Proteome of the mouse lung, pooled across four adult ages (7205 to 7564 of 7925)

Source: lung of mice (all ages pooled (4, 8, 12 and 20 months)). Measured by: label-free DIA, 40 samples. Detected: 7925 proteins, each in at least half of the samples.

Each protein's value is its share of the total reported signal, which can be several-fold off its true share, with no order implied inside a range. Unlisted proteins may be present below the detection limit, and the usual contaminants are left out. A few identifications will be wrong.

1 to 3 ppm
- 1500009L16Rik RIKEN cDNA 1500009L16 gene [A0A1W2P6X0]
- 2410004B18Rik RIKEN cDNA 2410004B18 gene [A0A087WQ28]
- 2410004P03Rik RIKEN cDNA 2410004P03 gene [D3Z430]
- 9330159F19Rik RIKEN cDNA 9330159F19 gene [D3Z623]
- Abcc9 ATP-binding cassette sub-family C member 9 [P70170]
- Acd Adrenocortical dysplasia protein [Q5EE38]
- Adam8 Disintegrin and metalloproteinase domain-containing protein 8 [Q05910]
- Adgb Androglobin [G3UZ78]
- Agmo Alkylglycerol monooxygenase [Q8BS35]
- Ahdc1 Transcription factor Gibbin [Q6PAL7]
- Ahsa2 Activator of 90 kDa heat shock protein ATPase homolog 2 [Q8N9S3]
- Ajuba LIM domain-containing protein ajuba [Q91XC0]
- Ak9 Adenylate kinase 9 [G3UYQ4]
- Aldoart2 Fructose-bisphosphate aldolase [A6ZI47]
- Alg3 Dol-P-Man:Man(5)GlcNAc(2)-PP-Dol alpha-1,3-mannosyltransferase [Q8K2A8]
- Als2 Alsin [Q920R0]
- Als2cl ALS2 C-terminal-like protein [Q60I26]
- Ap4b1 AP-4 complex subunit beta-1 [Q9WV76]
- Ap4e1 AP-4 complex subunit epsilon-1 [Q80V94]
- Ap4m1 AP-4 complex subunit mu-1 [Q9JKC7]
- Arhgap15 Rho GTPase-activating protein 15 [Q811M1]
- Arl13b ADP-ribosylation factor-like protein 13B [Q640N2]
- Arl14ep ARL14 effector protein [Q8BIX3]
- Atg13 Autophagy-related protein 13 [Q91YI1]
- Atp12a Potassium-transporting ATPase alpha chain 2 [Q9Z1W8]
- Atp1a4 Sodium/potassium-transporting ATPase subunit alpha-4 [Q9WV27]
- Bach1 Transcription regulator protein BACH1 [P97302]
- Baz2b Bromodomain adjacent to zinc finger domain protein 2B [A2AUY4]
- Bcl2 Apoptosis regulator Bcl-2 [P10417]
- Bcor BCL-6 corepressor [Q8CGN4]
- Birc2 Baculoviral IAP repeat-containing protein 2 [Q62210]
- Bmal1 Basic helix-loop-helix ARNT-like protein 1 [Q9WTL8]
- Brd7 Bromodomain-containing protein 7 [O88665]
- Bud13 BUD13 homolog [Q8R149]
- Bud23 18S rRNA (guanine-N(7))-methyltransferase [Q9CY21]
- Cacna1c Voltage-dependent L-type calcium channel subunit alpha-1C [Q01815]
- Cadps2 Calcium-dependent secretion activator 2 [Q8BYR5]
- Camkk2 Calcium/calmodulin-dependent protein kinase kinase 2 [Q8C078]
- Card10 Caspase recruitment domain-containing protein 10 [P58660]
- Card11 Caspase recruitment domain-containing protein 11 [Q8CIS0]
- Castor1 Cytosolic arginine sensor for mTORC1 subunit 1 [Q9CWQ8]
- Casz1 Zinc finger protein castor homolog 1 [Q9CWL2]
- Ccdc85c Coiled-coil domain-containing protein 85C [E9Q6B2]
- Cd209d CD209 antigen-like protein D [Q91ZW8]
- Cd302 CD302 antigen [Q9DCG2]
- Cdc27 Cell division cycle protein 27 homolog [A2A6Q5]
- Cdh2 Cadherin-2 [P15116]
- Cela2a Chymotrypsin-like elastase family member 2A [P05208]
- Cep135 Centrosomal protein of 135 kDa [Q6P5D4]
- Cep164 Centrosomal protein of 164 kDa [Q5DU05]
- Cep89 Centrosomal protein of 89 kDa [Q9CZX2]
- Cfap410 Cilia- and flagella-associated protein 410 [Q8C6G1]
- Cfap58 Cilia- and flagella-associated protein 58 [B2RW38]
- Chad Chondroadherin [O55226]
- Chst12 Carbohydrate sulfotransferase 12 [Q99LL3]
- Cimip2c Ciliary microtubule inner protein 2C [Q9DAS2]
- Clca3a1 Calcium-activated chloride channel regulator 3A-1 [Q9QX15]
- Clstn1 Calsyntenin-1 [Q9EPL2]
- Cmss1 Protein CMSS1 [Q9CZT6]
- Cnep1r1 Nuclear envelope phosphatase-regulatory subunit 1 [Q3UJ81]
- Col6a5 Collagen alpha-5(VI) chain [A6H584]
- Col6a6 Collagen alpha-6(VI) chain [Q8C6K9]
- Crmp1 Dihydropyrimidinase-related protein 1 [P97427]
- Crybg1 Crystallin beta-gamma domain-containing 1 [A0A0G2JG52]
- Ctdspl2 CTD small phosphatase-like protein 2 [Q8BG15]
- Cx3cl1 Fractalkine [O35188]
- Cxcr4 C-X-C chemokine receptor type 4 [P70658]
- Cyb561 Transmembrane ascorbate-dependent reductase CYB561 [Q60720]
- Cyct Cytochrome c, testis-specific [P00015]
- Cyp2c40 Cytochrome P450 2C40 [P56657]
- Cyp4f13 Cytochrome P450 CYP4F13 [Q99N19]
- Cyp7b1 Cytochrome P450 7B1 [Q60991]
- Dbp D site-binding protein [Q60925]
- Dck Deoxycytidine kinase [P43346]
- Ddx41 Probable ATP-dependent RNA helicase DDX41 [Q91VN6]
- Ddx51 ATP-dependent RNA helicase DDX51 [Q6P9R1]
- Ddx54 ATP-dependent RNA helicase DDX54 [Q8K4L0]
- Ddx55 ATP-dependent RNA helicase DDX55 [Q6ZPL9]
- Def6 Differentially expressed in FDCP 6 [Q8C2K1]
- Dennd4b DENN domain-containing protein 4B [Q3U1Y4]
- Dffb DNA fragmentation factor subunit beta [O54788]
- Dis3l DIS3-like exonuclease 1 [Q8C0S1]
- Dnah6 Dynein, axonemal, heavy chain 6 [E9Q0B6]
- Dnai4 Dynein axonemal intermediate chain 4 [E9PYY5]
- Dnajc16 DnaJ homolog subfamily C member 16 [Q80TN4]
- Dolk Dolichol kinase [Q8R2Y3]
- Dph7 Diphthine methyltransferase [Q9CYU6]
- Dse Dermatan-sulfate epimerase [Q8BLI4]
- Dstyk Dual serine/threonine and tyrosine protein kinase [Q6XUX1]
- Dync2i1 Cytoplasmic dynein 2 intermediate chain 1 [Q8C761]
- Ecd Protein ecdysoneless homolog [Q9CS74]
- Eif1b Eukaryotic translation initiation factor 1b [Q9CXU9]
- Epsti1 Epithelial-stromal interaction protein 1 [Q8VDI1]
- Ercc5 DNA excision repair protein ERCC-5 [P35689]
- Esyt3 Extended synaptotagmin-3 [Q5DTI8]
- Evi5 Ecotropic viral integration site 5 protein [P97366]
- Evi5l Ecotropic viral integration site 5-like [H3BJ67]
- Eya3 Protein phosphatase EYA3 [P97480]
- Fbf1 Fas-binding factor 1 [A2A870]
- Fbxo28 F-box only protein 28 [Q8BIG4]
- Fbxw2 F-box/WD repeat-containing protein 2 [Q60584]
- Fem1b Protein fem-1 homolog B [Q9Z2G0]
- Fez2 Fasciculation and elongation protein zeta-2 [Q6TYB5]
- Fitm2 Acyl-coenzyme A diphosphatase FITM2 [P59266]
- Fli1 Friend leukemia integration 1 transcription factor [P26323]
- Flywch1 FLYWCH-type zinc finger-containing protein 1 [Q8CI03]
- Fpgt Fucose-1-phosphate guanylyltransferase [G5E8F4]
- Fsaf1 40S small subunit processome assembly factor 1 [Q8CIL4]
- Gabpb2 GA-binding protein subunit beta-2 [P81069]
- Gbp4 Guanylate-binding protein 4 [A4UUI3]
- Gemin4 Gem (Nuclear organelle) associated protein 4 [Q6P6L6]
- Get1 Guided entry of tail-anchored proteins factor 1 [Q8K0D7]
- Gga3 ADP-ribosylation factor-binding protein GGA3 [Q8BMI3]
- Ggt5 Glutathione hydrolase 5 proenzyme [Q9Z2A9]
- Gm19935 Predicted gene, 19935 [A0A1B0GSF9]
- Gnl2 Nucleolar GTP-binding protein 2 [Q99LH1]
- Gpatch2 G patch domain-containing protein 2 [Q7TQC7]
- Grk3 G protein-coupled receptor kinase 3 [Q3UYH7]
- Gulo L-gulonolactone oxidase [P58710]
- Haus4 HAUS augmin-like complex subunit 4 [Q8BFT2]
- Hhip Hedgehog-interacting protein [Q7TN16]
- Hook1 Protein Hook homolog 1 [Q8BIL5]
- Hspa1l Heat shock 70 kDa protein 1-like [P16627]
- Hspbap1 HSPB1-associated protein 1 [Q8BK58]
- Idnk Probable gluconokinase [Q8R0J8]
- Ido1 Indoleamine 2,3-dioxygenase 1 [P28776]
- Ighv1-12 Immunoglobulin heavy variable V1-12 [A0A075B5U0]
- Ighv1-47 Immunoglobulin heavy variable 1-47 [A0A075B5V8]
- Ighv1-77 Immunoglobulin heavy variable 1-77 [A0A0B4J1M0]
- Ighv11-1 Immunoglobulin heavy variable 11-1 [A0A075B5R6]
- Igkv4-57-1 Immunoglobulin kappa variable 4-57-1 [A0A075B5M4]
- Ikzf1 DNA-binding protein Ikaros [Q03267]
- Ing1 Inhibitor of growth protein 1 [Q9QXV3]
- Inpp4b Type II inositol 3,4-bisphosphate 4-phosphatase [Q6P1Y8]
- Inpp5e Phosphatidylinositol polyphosphate 5-phosphatase type IV [Q9JII1]
- Intu Protein inturned [Q059U7]
- Ireb2 Iron-responsive element-binding protein 2 [Q811J3]
- Irf8 Interferon regulatory factor 8 [P23611]
- Irs1 Insulin receptor substrate 1 [P35569]
- Irs2 Insulin receptor substrate 2 [P81122]
- Islr Immunoglobulin superfamily containing leucine-rich repeat protein [Q6GU68]
- Itgb7 Integrin beta-7 [P26011]
- Kct2 Keratinocyte-associated transmembrane protein 2 [Q8K201]
- Kctd7 BTB/POZ domain-containing protein KCTD7 [Q8BJK1]
- Khdrbs3 KH domain-containing, RNA-binding, signal transduction-associated protein 3 [Q9R226]
- Kif1a Kinesin-like protein KIF1A [P33173]
- Kin DNA/RNA-binding protein KIN17 [Q8K339]
- Kmt2a Histone-lysine N-methyltransferase 2A [P55200]
- Kmt2d Histone-lysine N-methyltransferase 2D [Q6PDK2]
- Kri1 Protein KRI1 homolog [Q8VDQ9]
- Krtdap Keratinocyte differentiation-associated protein [Q3V2T4]
- Lats2 Serine/threonine-protein kinase LATS2 [Q7TSJ6]
- Lox Protein-lysine 6-oxidase [P28301]
- Lpin3 Phosphatidate phosphatase LPIN3 [Q99PI4]
- Lrmda Leucine-rich melanocyte differentiation-associated protein [Q9D9B4]
- Lrp5 Low-density lipoprotein receptor-related protein 5 [Q91VN0]
- Lrrc8d Volume-regulated anion channel subunit LRRC8D [Q8BGR2]
- Lrrc8e Volume-regulated anion channel subunit LRRC8E [Q66JT1]
- Lsg1 Large subunit GTPase 1 homolog [Q3UM18]
- Magix PDZ domain-containing protein MAGIX [Q4KL35]
- Malt1 Mucosa-associated lymphoid tissue lymphoma translocation protein 1 homolog [Q2TBA3]
- Map3k6 Mitogen-activated protein kinase kinase kinase 6 [Q9WTR2]
- Map3k7 Mitogen-activated protein kinase kinase kinase 7 [Q62073]
- Map4k1 Mitogen-activated protein kinase kinase kinase kinase 1 [P70218]
- Mapk8ip3 C-Jun-amino-terminal kinase-interacting protein 3 [Q9ESN9]
- Masp2 Mannan-binding lectin serine protease 2 [Q91WP0]
- Mcoln1 Mucolipin-1 [Q99J21]
- Mdc1 Mediator of DNA damage checkpoint protein 1 [Q5PSV9]
- Mdn1 Midasin [A2ANY6]
- Med10 Mediator of RNA polymerase II transcription subunit 10 [Q9CXU0]
- Med11 Mediator of RNA polymerase II transcription subunit 11 [Q9D8C6]
- Med18 Mediator of RNA polymerase II transcription subunit 18 [Q9CZ82]
- Megf9 Multiple epidermal growth factor-like domains protein 9 [Q8BH27]
- Men1 Menin [O88559]
- Mgat5 Alpha-1,6-mannosylglycoprotein 6-beta-N-acetylglucosaminyltransferase A [Q8R4G6]
- Mib2 E3 ubiquitin-protein ligase MIB2 [Q8R516]
- Mical3 [F-actin]-monooxygenase MICAL3 [Q8CJ19]
- Micu3 Calcium uptake protein 3, mitochondrial [Q9CTY5]
- Mllt6 Myeloid/lymphoid or mixed-lineage leukemia [B1AR09]
- Mmtag2 Multiple myeloma tumor-associated protein 2 homolog [Q99LX5]
- Mob3a MOB kinase activator 3A [Q8BSU7]
- Mrps6 Small ribosomal subunit protein bS6m [P58064]
- Mtatp6 ATP synthase F(0) complex subunit a [P00848]
- Mthfr Methylenetetrahydrofolate reductase (NADPH) [Q9WU20]
- Mtss2 Protein MTSS 2 [Q6P9S0]
- Mtx3 Metaxin [D3YTP3]
- Myh3 Myosin-3 [P13541]
- Myo7a Unconventional myosin-VIIa [P97479]
- Myorg Myogenesis-regulating glycosidase [Q69ZQ1]
- Naa38 N-alpha-acetyltransferase 38, NatC auxiliary subunit [Q9D2U5]
- Ncapg Non-SMC condensin I complex, subunit G [E9PWG6]
- Nfrkb Nuclear factor related to kappa-B-binding protein [Q6PIJ4]
- Ngef Ephexin-1 [Q8CHT1]
- Nip7 60S ribosome subunit biogenesis protein NIP7 homolog [Q9CXK8]
- Nol8 Nucleolar protein 8 [Q3UHX0]
- Nop53 Ribosome biogenesis protein NOP53 [Q8BK35]
- Notch1 Neurogenic locus notch homolog protein 1 [Q01705]
- Notch4 Neurogenic locus notch homolog protein 4 [P31695]
- Nphp4 Nephrocystin-4 [P59240]
- Nsd3 Histone-lysine N-methyltransferase NSD3 [Q6P2L6]
- Nsmce1 Non-structural maintenance of chromosomes element 1 homolog [Q9D720]
- ODAD3 Outer dynein arm-docking complex subunit 3 [Q8BSN3]
- Otulinl Inactive ubiquitin thioesterase OTULINL [Q3TVP5]
- P01798 Ig heavy chain V-III region E109
- Pah Phenylalanine-4-hydroxylase [P16331]
- Parp2 Poly [ADP-ribose] polymerase 2 [O88554]
- Paxx Protein PAXX [Q8K0Y7]
- Pcsk1n ProSAAS [Q9QXV0]
- Pde9a High affinity cGMP-specific 3',5'-cyclic phosphodiesterase 9A [O70628]
- Pear1 Platelet endothelial aggregation receptor 1 [Q8VIK5]
- Pex16 Peroxisomal membrane protein PEX16 [Q91XC9]
- Phactr1 Phosphatase and actin regulator 1 [Q2M3X8]
- Phka1 Phosphorylase b kinase regulatory subunit alpha, skeletal muscle isoform [P18826]
- Pias4 E3 SUMO-protein ligase PIAS4 [Q9JM05]
- Pigq Phosphatidylinositol N-acetylglucosaminyltransferase subunit Q [Q9QYT7]
- Pirb Paired immunoglobulin-like receptor B [P97484]
- Pja1 E3 ubiquitin-protein ligase Praja-1 [O55176]
- Pknox1 Homeobox protein PKNOX1 [O70477]
- Pm20d2 Xaa-Arg dipeptidase [A3KG59]
- Pms1 PMS1 homolog 1, mismatch repair system component [Q8K119]
- Ppdpf Pancreatic progenitor cell differentiation and proliferation factor [Q9CR37]
- Ppp1r13l RelA-associated inhibitor [Q5I1X5]
- Ppp1r3d Protein phosphatase 1 regulatory subunit [A2AJW4]
- Ppp4r3b Serine/threonine-protein phosphatase 4 regulatory subunit 3B [Q922R5]
- Prim2 DNA primase large subunit [P33610]
- Prkdc DNA-dependent protein kinase catalytic subunit [P97313]
- Prmt3 Protein arginine N-methyltransferase 3 [Q922H1]
- Prss8 Prostasin [Q9ESD1]
- Psd4 PH and SEC7 domain-containing protein 4 [Q8BLR5]
- Pstpip1 Proline-serine-threonine phosphatase-interacting protein 1 [P97814]
- Ptp4a3 Protein tyrosine phosphatase type IVA 3 [Q9D658]
- Ptpn3 Tyrosine-protein phosphatase non-receptor type 3 [A2ALK8]
- Pwp2 Periodic tryptophan protein 2 homolog [Q8BU03]
- Pxmp4 Peroxisomal membrane protein 4 [Q9JJW0]
- Q9D8L0 Uncharacterized protein C11orf52 homolog
- Rad9a Cell cycle checkpoint control protein RAD9A [Q9Z0F6]
- Rbm4 RNA-binding protein 4 [Q8C7Q4]
- Rc3h1 Roquin-1 [Q4VGL6]
- Rflnb Refilin-B [Q5SVD0]
- Rgs6 Regulator of G-protein signaling 6 [Q9Z2H2]
- Rhoq Rho-related GTP-binding protein RhoQ [Q8R527]
- Rhpn2 Rhophilin-2 [Q8BWR8]
- Ric1 Guanine nucleotide exchange factor subunit RIC1 [Q69ZJ7]
- Robo1 Roundabout homolog 1 [O89026]
- Rpgrip1l Protein fantom [Q8CG73]
- Rps19bp1 Active regulator of SIRT1 [Q8C6B9]
- Rptn Repetin [P97347]
- Rpusd2 Pseudouridylate synthase RPUSD2 [Q149F1]
- Rreb1 Ras-responsive element-binding protein 1 [Q3UH06]
- Rrp36 Ribosomal RNA processing protein 36 homolog [Q3UFY0]
- Rrp8 Ribosomal RNA-processing protein 8 [Q9DB85]
- Rsbn1l Round spermatid basic protein 1-like [A0A0G2JEI9]
- Rsc1a1 Regulatory solute carrier protein family 1 member 1 [Q9ER99]
- Rspry1 RING finger and SPRY domain-containing protein 1 [Q8BVR6]
- Runx1 Runt-related transcription factor 1 [Q03347]
- Rusc2 AP-4 complex accessory subunit RUSC2 [Q80U22]
- Saysd1 SAYSvFN domain-containing protein 1 [Q8K190]
- Scube1 Signal peptide, CUB and EGF-like domain-containing protein 1 [Q6NZL8]
- Sdsl Serine dehydratase-like [Q8R238]
- Sema4d Semaphorin-4D [O09126]
- Setd2 Histone-lysine N-methyltransferase SETD2 [E9Q5F9]
- Sfr1 Swi5-dependent recombination DNA repair protein 1 homolog [Q8BP27]
- Sh3bgr SH3 domain-binding glutamic acid-rich protein [Q9WUZ7]
- Shkbp1 SH3KBP1-binding protein 1 [Q6P7W2]
- Slc16a7 Monocarboxylate transporter 2 [O70451]
- Slc2a13 Proton myo-inositol cotransporter [Q3UHK1]
- Slc35b2 Adenosine 3'-phospho 5'-phosphosulfate transporter 1 [Q91ZN5]
- Slc36a2 Proton-coupled amino acid transporter 2 [Q8BHK3]
- Slc49a4 Solute carrier family 49 member 4 [Q8BFQ6]
- Smarcad1 SWI/SNF-related matrix-associated actin-dependent regulator of chromatin subfamily A containing DEAD/H box 1 [Q04692]
- Smim1 Small integral membrane protein 1 [P0C8K7]
- Snx8 Sorting nexin-8 [Q8CFD4]
- Sp140 Sp140 nuclear body protein [Q6NSQ5]
- Spag1 Sperm-associated antigen 1 [Q80ZX8]
- Spast Spastin [Q9QYY8]
- Spats2 Spermatogenesis-associated serine-rich protein 2 [Q8K1N4]
- Srcin1 SRC kinase signaling inhibitor 1 [Q9QWI6]
- Srxn1 Sulfiredoxin-1 [Q9D975]
- Ssna1 Microtubule nucleation factor SSNA1 [Q9JJ94]
- St3gal1 CMP-N-acetylneuraminate-beta-galactosamide-alpha-2,3-sialyltransferase 1 [P54751]
- Stambpl1 AMSH-like protease [Q76N33]
- Stard3nl STARD3 N-terminal-like protein [Q9DCI3]
- Stmnd1 Stathmin domain-containing protein 1 [Q6P3A1]
- Strbp Spermatid perinuclear RNA-binding protein [Q91WM1]
- Szt2 KICSTOR complex protein SZT2 [A2A9C3]
- Tab2 TGF-beta-activated kinase 1 and MAP3K7-binding protein 2 [Q99K90]
- Tctn1 Tectonic-1 [Q8BZ64]
- Thg1l Probable tRNA(His) guanylyltransferase [Q9CY52]
- Thsd4 Thrombospondin type-1 domain-containing protein 4 [Q3UTY6]
- Tlnrd1 Talin rod domain-containing protein 1 [Q9ERE8]
- Tlr2 Toll-like receptor 2 [Q9QUN7]
- Tmem129 E3 ubiquitin-protein ligase TM129 [Q8K304]
- Tnfaip1 BTB/POZ domain-containing adapter for CUL3-mediated RhoA degradation protein 2 [O70479]
- Tnfaip8l3 Tumor necrosis factor alpha-induced protein 8-like protein 3 [Q3TBL6]
- Tomm40l Mitochondrial import receptor subunit TOM40B [Q9CZR3]
- Tpgs1 Tubulin polyglutamylase complex subunit 1 [Q99MS8]
- Traf5 TNF receptor-associated factor 5 [P70191]
- Ttc27 Tetratricopeptide repeat protein 27 [Q8CD92]
- Ttpal Alpha-tocopherol transfer protein-like [Q9D3D0]
- Txlnb Beta-taxilin [Q8VBT1]
- Ubac2 Ubiquitin-associated domain-containing protein 2 [Q8R1K1]
- Ubr7 Putative E3 ubiquitin-protein ligase UBR7 [Q8BU04]
- Ubxn2b UBX domain-containing protein 2B [Q0KL01]
- Ucp3 Putative mitochondrial transporter UCP3 [P56501]
- Unc119 Protein unc-119 homolog A [Q9Z2R6]
- Urm1 Ubiquitin-related modifier 1 [Q9D2P4]
- Usp3 Ubiquitin carboxyl-terminal hydrolase 3 [Q91W36]
- Usp34 Ubiquitin carboxyl-terminal hydrolase 34 [Q6ZQ93]
- Utp14a U3 small nucleolar RNA-associated protein 14 homolog A [Q640M1]
- Uvssa UV-stimulated scaffold protein A [Q9D479]
- Vat1l Synaptic vesicle membrane protein VAT-1 homolog-like [Q80TB8]
- Wdr75 WD repeat-containing protein 75 [Q3U821]
- Zbtb16 Zinc finger and BTB domain-containing 16 [Q3UQ17]
- Zbtb21 Zinc finger and BTB domain-containing 21 [E9Q3R9]
- Zdhhc17 Palmitoyltransferase ZDHHC17 [Q80TN5]
- Zeb1 Zinc finger E-box-binding homeobox 1 [Q64318]
- Zfand1 AN1-type zinc finger protein 1 [Q8BFR6]
- Znf276 Zinc finger protein 276 [Q8CE64]
- Znf622 Cytoplasmic 60S subunit biogenesis factor ZNF622 [Q91VY9]
- Zng1 Zinc-regulated GTPase metalloprotein activator 1 [Q8VEH6]
- Zrsr2/Zrsr2-ps1 U2 small nuclear ribonucleoprotein auxiliary factor 35 kDa subunit-related protein 2 [Q62377]

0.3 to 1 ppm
- 8030462N17Rik RIKEN cDNA 8030462N17 gene [Q0VAW6]
- Abl1 Tyrosine-protein kinase ABL1 [P00520]
- Bbx HMG box transcription factor BBX [Q8VBW5]
- Camk2a Calcium/calmodulin-dependent protein kinase type II subunit alpha [P11798]
- Ccdc8 Coiled-coil domain-containing protein 8 homolog [D3YZV8]
- Ccdc88a Girdin [Q5SNZ0]
- Cmc2 COX assembly mitochondrial protein 2 homolog [Q8K199]
- Cul9 Cullin-9 [Q80TT8]
- Dmgdh Dimethylglycine dehydrogenase, mitochondrial [Q9DBT9]
- Eif1ad Probable RNA-binding protein EIF1AD [Q3THJ3]
- Ell RNA polymerase II elongation factor ELL [O08856]
- Erg28 Ergosterol biosynthetic protein 28 homolog [Q9ERY9]
- Ero1b ERO1-like protein beta [Q8R2E9]
- Gpcpd1 Glycerophosphocholine phosphodiesterase GPCPD1 [Q8C0L9]
- Ighv1-54 Immunoglobulin heavy variable V1-54 [A0A075B5W5]
- Ilrun Protein ILRUN [Q3TT38]
- Kmt2b Histone-lysine N-methyltransferase 2B [O08550]
- Kptn KICSTOR complex protein kaptin [Q8VCX6]
- Med13 Mediator of RNA polymerase II transcription subunit 13 [Q5SWW4]
- Naip2 Baculoviral IAP repeat-containing protein 1b [Q9QUK4]
- Nav1 Neuron navigator 1 [Q8CH77]
- Nsrp1 Nuclear speckle splicing regulatory protein 1 [Q5NCR9]
- Oasl2 2'-5'-oligoadenylate synthase-like protein 2 [Q9Z2F2]
- P10404 MLV-related proviral Env polyprotein
- Pla2g7 Platelet-activating factor acetylhydrolase [Q60963]
- Plekhb1 Pleckstrin homology domain-containing family B member 1 [Q9QYE9]
- Plekhf1 Pleckstrin homology domain-containing family F member 1 [Q3TB82]
- Rab44 Ras-related protein Rab-44 [Q8CB87]
- Rcbtb2 RCC1 and BTB domain-containing protein 2 [Q99LJ7]
- Rif1 Telomere-associated protein RIF1 [Q6PR54]
- Sbspon Somatomedin-B and thrombospondin type-1 domain-containing protein [Q3UPR9]
- Smim14 Small integral membrane protein 14 [Q91VT8]
- Syt15 Synaptotagmin-15 [Q8C6N3]
- Tmprss2 Transmembrane protease serine 2 [Q9JIQ8]
- Tomm7 Mitochondrial import receptor subunit TOM7 homolog [Q9D173]
- Trpv4 Transient receptor potential cation channel subfamily V member 4 [Q9EPK8]
- Tsc22d3 TSC22 domain family protein 3 [Q9Z2S7]
- Zcchc24 Zinc finger CCHC domain-containing protein 24 [B2RVL6]
- Znf740 Zinc finger protein 740 [Q6NZQ6]